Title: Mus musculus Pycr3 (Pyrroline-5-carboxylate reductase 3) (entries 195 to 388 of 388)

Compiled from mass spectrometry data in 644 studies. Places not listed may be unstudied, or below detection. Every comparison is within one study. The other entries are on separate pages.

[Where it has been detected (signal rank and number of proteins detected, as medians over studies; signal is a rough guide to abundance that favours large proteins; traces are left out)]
bone marrow monocytes — no. 1800 of 4100 (1 study)
GT1-7 cells — no. 1700 of 3700 (1 study)
forepaw — no. 1600 of 3500 (1 study)
sciatic nerve — no. 2200 of 6400 (5 studies, 1200 to 2600)
large intestine — no. 2400 of 7300 (1 study)
colon epithelial cells — no. 1900 of 4700 (5 studies, 1300 to 3200)
skin fibroblasts — no. 2100 of 5400 (1 study)
peritoneal exudate cells — no. 2000 of 4700 (1 study)
EpH4 cells — no. 1200 of 1800 (1 study)
cortex — no. 1800 of 4200 (3 studies, 1300 to 2600)
Hoxb8-derived neutrophils — no. 1800 of 3900 (1 study)
forearm bone — no. 2300 of 6400 (1 study)
hippocampal CA pyramidal cell layer — no. 1800 of 3800 (1 study)
primary myoblasts — no. 2000 of 5000 (2 studies, 1400 to 2700)
spinal cord neural stem cells — no. 2100 of 5400 (1 study)
dorsal root ganglion — no. 2600 of 7900 (3 studies, 2300 to 2800)
MH22a cells — no. 2300 of 6300 (1 study)
T-cell blasts — no. 1900 of 4100 (1 study)
C2C12 myotubes — no. 1800 of 3700 (4 studies, 580 to 3900)
heart left ventricle — no. 2000 of 4600 (2 studies, 1600 to 2400)
gastrocnemius muscle — no. 1900 of 4300 (2 studies, 1100 to 2800)
bone marrow pro/pre-B cells — no. 1900 of 4200 (1 study)
pelvis — no. 2300 of 6100 (1 study)
NSC-34 cells — no. 2400 of 6300 (1 study)
liver endothelial cells — no. 1900 of 4100 (1 study)
blood myeloid cells — no. 2300 of 6000 (1 study)
B cells — no. 2500 of 6800 (2 studies, 1200 to 3800)
gonadal adipose tissue — no. 2400 of 6400 (1 study)
synovial fluid cells — no. 1700 of 3100 (1 study)
ventral tegmental area — no. 1800 of 3200 (1 study)
N9 microglia — no. 2400 of 6300 (1 study)
gastruloids — no. 2200 of 5000 (1 study)
heart — no. 2100 of 4600 (17 studies, middle half 1700 to 2700)
circle of Willis — no. 2000 of 4000 (1 study)
kidney abscess (Mus musculus with Staphylococcus aureus) — no. 1400 of 2100 (1 study)
kidney medullary cells — no. 2000 of 4200 (1 study)
cortical neurons (Mus musculus with West Nile virus) — no. 2200 of 4800 (1 study)
kidney glomerulus — no. 2900 of 8800 (1 study)
lymph node T cells — no. 2600 of 7000 (1 study)
left atrium — no. 2300 of 5300 (2 studies, 1400 to 3200)
right atrium — no. 2300 of 5500 (2 studies, 1400 to 3200)
fetal liver HSPCs — no. 1900 of 3800 (1 study)
left ventricle — no. 2200 of 4900 (4 studies, 1600 to 2800)
embryonic stem cells — no. 2200 of 5000 (21 studies, middle half 1900 to 2500)
spinal cord — no. 1800 of 3400 (4 studies, 1500 to 2100)
right ventricle — no. 2200 of 4900 (3 studies, 1600 to 2900)
cortico-hippocampal neurons — no. 2000 of 3800 (1 study)
cultured hippocampal neurons — no. 2100 of 4400 (1 study)
lineage-negative bone marrow cells — no. 2000 of 4000 (1 study)
pre-B cells — no. 1800 of 3100 (1 study)
gonadal white adipocytes — no. 2800 of 7600 (1 study)
lung fibroblasts — no. 2700 of 7100 (1 study)
femur — no. 2600 of 6200 (1 study)
naive CD8+ T cells — no. 2300 of 4700 (2 studies, 2200 to 2400)
soleus muscle — no. 2300 of 4900 (4 studies, 1700 to 2700)
blood plasma — no. 1600 of 2400 (1 study)
osteoclasts — no. 1900 of 3400 (1 study)
medial prefrontal cortex — no. 1600 of 2400 (1 study)
bone marrow neutrophils — no. 2100 of 4000 (3 studies, 2000 to 2400)
diaphragm — no. 2600 of 6100 (1 study)
calvarial osteoblasts — no. 2300 of 4800 (1 study)
blood basophils — no. 2100 of 3700 (1 study)
macrophages — no. 2500 of 5500 (2 studies, 2000 to 3000)
spinal cord macrophages — no. 3200 of 8400 (1 study)
cortical astrocytes — no. 2800 of 6500 (1 study)
skeletal muscle — no. 2300 of 4200 (6 studies, 1500 to 2800)
forebrain — no. 3100 of 7600 (1 study)
Purkinje cells — no. 1800 of 2600 (1 study)
hepatoma cells — no. 3300 of 8600 (1 study)
naive CD4+ T cells — no. 2100 of 3500 (2 studies, 1700 to 2500)
testis — no. 3100 of 7200 (5 studies, 2000 to 4000)
back skin — no. 2200 of 3600 (1 study)
ML-1 cells — no. 3100 of 7000 (1 study)
sperm — no. 2500 of 4600 (2 studies, 2200 to 2800)
E0771 cells — no. 2900 of 6000 (1 study)
paw skin — no. 3100 of 6900 (2 studies, 3100 to 3200)
alveolar macrophages — no. 2400 of 4000 (1 study)
Y1 cells — no. 2200 of 3400 (1 study)
pluripotent stem cells — no. 3200 of 7000 (1 study)
activated CD4+ T cells — no. 2600 of 4600 (2 studies, 2500 to 2700)
Hoxb8-derived macrophages — no. 2900 of 5100 (2 studies)
calvaria — no. 2800 of 4600 (1 study)
glomerular endothelial cells — no. 2700 of 4000 (1 study)
pericytes — no. 3000 of 5000 (1 study)
round spermatids — no. 3700 of 7000 (1 study)
Th17 cells — no. 3000 of 4600 (2 studies, 2000 to 4000)
hippocampal graft (Homo sapiens with Mus musculus) — no. 3900 of 7600 (1 study)
activated splenocytes — no. 3300 of 5000 (1 study)
mast cells — no. 3700 of 6600 (1 study)
tenocytes — no. 4300 of 6200 (1 study)
colon epithelium (Mus musculus with Citrobacter rodentium) — no. 4400 of 6300 (1 study)

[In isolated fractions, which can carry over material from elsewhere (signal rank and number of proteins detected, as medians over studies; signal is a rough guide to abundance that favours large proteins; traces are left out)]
C2C12 cells, cytoplasm — no. 510 of 6900 (1 study)
kidney, nuclear extract — no. 560 of 7200 (1 study)
liver, extracellular vesicles — no. 270 of 1400 (1 study)
cancer-associated fibroblasts, culture medium — no. 520 of 3400 (1 study)
MH-S cells, extracellular vesicles — no. 640 of 4300 (1 study)
liver, nuclear extract — no. 830 of 6500 (1 study)
retina outer nuclear layer, outer nuclear layer — no. 750 of 3200 (1 study)
bone marrow, cytoplasm — no. 1200 of 7300 (1 study)
retina photoreceptor segments, photoreceptor segments — no. 800 of 3000 (1 study)
lung, nuclear extract — no. 1300 of 7400 (1 study)
hippocampus, cytosol — no. 1400 of 7800 (1 study)
stem cells, chromatin — no. 1000 of 4300 (1 study)
cerebral cortex, cytosol — no. 1400 of 8200 (1 study)
bone marrow neutrophils, neutrophil extracellular traps — no. 1100 of 4600 (1 study)
cerebral cortex, synaptosomes — no. 1500 of 8100 (1 study)
liver, cytoplasm — no. 1400 of 6600 (1 study)
hippocampus, synaptosomes — no. 1600 of 8100 (1 study)
mesothelial cells, cytosol — no. 1200 of 4200 (1 study)
small intestinal epithelial cells, cytosol — no. 1300 of 4900 (1 study)
inferior colliculus, synaptosome-enriched P2 fraction — no. 1300 of 4700 (1 study)
gonadal white adipocytes, culture medium — no. 1600 of 6900 (1 study)
brain microvessels, microvascular fragments — no. 2300 of 9100 (1 study)
striatum, synaptosomes — no. 2300 of 7800 (1 study)

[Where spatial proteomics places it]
endoplasmic reticulum-golgi intermediate compartment and cis-golgi (UniProt gives cytoplasm) — cortical neurons
cytoplasm — liver

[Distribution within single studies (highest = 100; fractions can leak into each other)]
spleen 100, thymus 100, lung 57, kidney 32
late 2-cell embryo 100, 4-cell embryo 94, late 1-cell embryo 85, 8-cell embryo 82, down to blastocyst 28
brain 100, spleen 97, bone marrow 85, large intestine 73, down to skeletal muscle 24
dorsal spinal cord 100, sciatic nerve 90, dorsal root ganglion 65, paw skin 45
fractions of neural stem cells: cytosol 100, whole 59, nucleus 8
fractions of 4T1 cells: 2800 g pellet 100, large extracellular vesicles 65, blebbisomes 21, small extracellular vesicles 21, down to motile vesicles 11

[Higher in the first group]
smooth muscle Srf knockout vs Cre-negative control — whole aorta of Srf-floxed mice treated with tamoxifen — 1.6x (n=6)
voluntary wheel running vs sedentary, male mice at ZT16 — biceps femoris muscle of young mice — 1.6x (n=3)
voluntary wheel running vs sedentary, female mice at ZT4 — biceps femoris muscle of young mice — 1.6x (n=3)
FOXO inhibitor vs none, both under mTOR inhibitor for 5 days — single pre-implantation mouse embryos — 1.9x (n=4)
insulin glargine vs vehicle, in Atm knockout — cerebellum of adult mice — 2.8x (n=3)
day 3 vs day 0 of reprogramming, wild-type — mouse embryonic fibroblasts and early iPSC colonies during reprogramming with Yamanaka factors — 2.1x (n=3)
serum/LIF steady state vs 2iL ground state — mouse E14Tg2a embryonic stem cells — 3.3x (n=3)
epiblast-like stem cells (72 h) vs 2iL ground state — mouse E14Tg2a embryonic stem cells — 3.3x (n=3)
2iL to serum/LIF for 1 day vs 2iL — mouse E14Tg2a embryonic stem cells — 2.6x (n=3)
2iL to serum/LIF for 3 days vs 2iL — mouse E14Tg2a embryonic stem cells — 3x (n=3)
2iL to serum/LIF for 7 days vs 2iL — mouse E14Tg2a embryonic stem cells — 2.9x (n=3)
heterozygous Chchd10 mutant knock-in vs wild type — heart tissue of mice — 1.7x (n=4)
differentiated enterocyte-like state (Wnt inhibition with IWP-2) vs crypt-like state (Wnt stimulation with CHIR99021) — mini-gut organoids grown from mouse Lgr5+ intestinal stem cells in Matrigel — 3.4x (n=3)
differentiated (Wnt inhibition, IWP-2) vs crypt-like (Wnt stimulation, CHIR99021) — mini-gut organoids grown in Matrigel from mouse Lgr5+ intestinal stem cells — 3.4x (n=3)
IgE, IL-4 and IL-33 vs untreated — cultured primary mouse mast cells — 1.5x (n=4)
postnatal day 5 vs day 2 — oocytes isolated from mouse ovaries — 3.6x (n=6)
postnatal day 10 vs day 5 — oocytes isolated from mouse ovaries — 1.5x (n=6)
postnatal day 15 vs day 10 — oocytes isolated from mouse ovaries — 1.8x (n=6)
hormone pellet (8 weeks) vs untreated — prostate tissue of mice — 1.5x (n=7)
round spermatids vs late diplotene spermatocytes — sorted male germ cells from mouse testis — 1.9x (n=3)
early diplotene vs late pachytene spermatocytes — sorted male germ cells from mouse testis — 1.9x (n=3)
NHWD870 (4 mg/kg, 3 weeks) vs untreated — testis of six-week-old male C57 mice — 1.4x (n=3)

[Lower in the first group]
anti-CD40 (40 h) vs naive — B cells purified from lymph nodes of adult C57BL/6 mice — 1.5x (n=3)
blastocyst vs full-grown oocyte — blastocysts from C57BL/6J female x PWK/PhJ male mice, cultured in vitro from 8-cell embryos vs full-grown oocytes of C57BL/6J female mice — 7.6x (n=2)
mTOR inhibitor (5 days) vs normal E4.5 — single pre-implantation mouse embryos — 2.2x (n=4)
high-fat diet vs normal chow diet — interscapular brown adipose tissue of mice — 1.7x (n=4)
DSS colitis day 10 vs healthy — decellularized extracellular matrix of colon from mice — 2.8x (n=5)
wild-type C. rodentium-attached cells (6 dpi) vs uninfected — EpCAM+ colonic epithelial cells sorted from distal colon of C57BL/6 mice — 4.1x (n=3)
CRM12 C. rodentium-attached cells (6 dpi) vs uninfected — EpCAM+ colonic epithelial cells sorted from distal colon of C57BL/6 mice — 3.3x (n=3)
C. rodentium-attached vs non-attached cells, CRM12 infection at 6 dpi — EpCAM+ colonic epithelial cells sorted from distal colon of C57BL/6 mice — 1.6x (n=3)
CYLD-deficient vs wild-type, day 3 of reprogramming — mouse embryonic fibroblasts and early iPSC colonies during reprogramming with Yamanaka factors — 2.5x (n=3)
CYLD-deficient vs wild-type, day 4 of reprogramming — mouse embryonic fibroblasts and early iPSC colonies during reprogramming with Yamanaka factors — 1.9x (n=3)
extracellular Kdo2-lipid A (1 ng/mL, 24 h) vs untreated — immortalized bone-marrow-derived macrophages from mice — 2x (n=3)
Pam3CSK4 priming then transfected Kdo2-lipid A vs untreated — immortalized bone-marrow-derived macrophages from mice — 2.3x (n=3)
high-fat diet-induced obesity vs chow-fed control — inguinal white adipose tissue of adult male C57BL/6J mice — 1.7x (n=5)
wild-type Citrobacter rodentium infection vs uninfected — intestinal epithelial cells isolated from the colon of mice — 1.7x (n=2)
unilateral ureteral obstruction vs sham operation — kidney of adult mice — 2x (n=5)
ischemia-reperfusion injury vs sham, both on control diet — kidney of male mice — 1.8x (n=3)
SEKI melanoma xenograft cachexia vs tumour-free controls, females — liver of BALB/c nude mice — 1.5x (n=2)
SEKI melanoma xenograft cachexia vs tumour-free controls, males — liver of BALB/c nude mice — 1.4x (n=2)
CCl4 vs olive oil control — liver of male C57BL/6 mice — 1.4x (n=3)
IMT vs vehicle, both on a high-fat diet — ultrapure mitochondria isolated from liver of adult male C57BL/6N mice on a high-fat diet — 3.5x (n=3)
hepatocyte Tsc1 knockout with RagA GTP vs wild type — livers of adult female mice after 24 h fasting — 1.6x (n=4)
liver-specific Lonp1 knockout vs wild type — liver of mice — 1.7x (n=3)
osmotic stress (sucrose 450 mosm/L, 24 h) vs control medium, both mock transfected — mouse embryonic fibroblast (MEF) cells — 2.4x (n=5)
osmotic stress (sucrose 450 mosm/L, 24 h) vs control medium, both Bpgm knockdown — mouse embryonic fibroblast (MEF) cells — 2.3x (n=5)
tirapazamine-resistant subline (kept in 5 µM tirapazamine) vs parental line — mouse MH22a hepatoma cells — 1.5x (n=3)
APP NL-G-F knock-in vs wild type, 12 months old — CD11b-positive microglia isolated from cerebrum of mice — 1.6x (n=3)
4F mini-oocytes (day 21) vs in vivo fully grown oocytes — oocyte-like cells (mini-oocytes) induced in culture from mouse embryonic stem cells vs fully grown oocytes collected from ovaries of mice — 3.5x (n=3)
8F mini-oocytes (day 21) vs in vivo fully grown oocytes — oocyte-like cells (mini-oocytes) induced in culture from mouse embryonic stem cells vs fully grown oocytes collected from ovaries of mice — 4.1x (n=3)
valinomycin vs vehicle — mouse NIH-3T3 fibroblasts — 2.5x (n=3)
cycloheximide vs control — mouse NIH/3T3 fibroblasts — 1.7x (n=4)
zygotene vs leptotene spermatocytes — sorted male germ cells from mouse testis — 2.2x (n=3)
glutamatergic neuron-specific Fbxo7 knockout vs wild type — synaptic membrane fraction from striatum of mice — 2.7x (n=3)
hypoxia vs normoxia, wild type — murine T cells — 1.5x (n=4)
high-fat diet vs control diet — visceral white adipose tissue of adult male C57BL/6 mice — 1.6x (n=6)
high-fat diet in low responders vs control diet — visceral white adipose tissue of adult male C57BL/6 mice — 1.7x (n=6)

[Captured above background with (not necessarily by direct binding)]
anti-EZH2 pull-down vs IgG control — immunoprecipitates from the cytoplasmic fraction of mouse B16 melanoma cells — 8.5x (n=3)
FAM134B1/FAM134B2 complex pull-down vs uninduced control — BiCAP GFP-trap pull-downs of FAM134B1-Venus fragment complexes from C2C12 myotubes — 3.1x (n=4)

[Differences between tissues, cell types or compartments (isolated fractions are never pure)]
MoVes vs large EVs — extracellular vesicles from mouse 4T1 breast cancer cells — 6.7x lower (n=3)
dorsal spinal cord vs dorsal root ganglia — Mus musculus — 1.5x higher (n=6)
BFP-positive vs reporter-negative cells — FACS-sorted cells from mouse embryonic stem cell-derived gastruloids — 1.9x lower (n=3)
kidney vs brain — Mus musculus — 1.6x higher (n=2)
kidney vs liver, ZT4 — Mus musculus nuclear extract — 1.6x higher (n=3)
liver vs brain — Mus musculus — 1.6x higher (n=2)
liver vs brain — Mus musculus — 1.4x higher (n=2)
lung vs liver, ZT7 — Mus musculus nuclear extract — 2.1x lower (n=3)
lung vs liver, ZT10 — Mus musculus nuclear extract — 3.5x lower (n=3)
nucleus vs whole cell input — mouse neural stem cells — 7.2x lower (n=4)
nucleus vs cytosol — mouse neural stem cells — 12x lower (n=4)
sorted mast cells vs total peritoneal exudate cells — Mus musculus — 1.7x higher (n=6)
exosomes vs parental cell lysate — Mus musculus T-cell blasts — 1.6x lower (n=3)